Title: PA5159 (Multidrug resistance protein), Pseudomonas aeruginosa [Q9HU25]

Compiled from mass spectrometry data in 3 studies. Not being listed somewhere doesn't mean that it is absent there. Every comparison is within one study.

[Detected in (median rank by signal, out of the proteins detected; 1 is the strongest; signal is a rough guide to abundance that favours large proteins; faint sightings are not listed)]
cultured cells (Pseudomonas aeruginosa with Pseudomonas phage phiKZ) [#1700 of 3000 (2 studies, 1300 to 2000)]
cultured cells [#2000 of 3300 (1 study)]
cultured cells (Pseudomonas aeruginosa with Pseudomonas phage WCHPA-P1) [#2100 of 3400 (1 study)]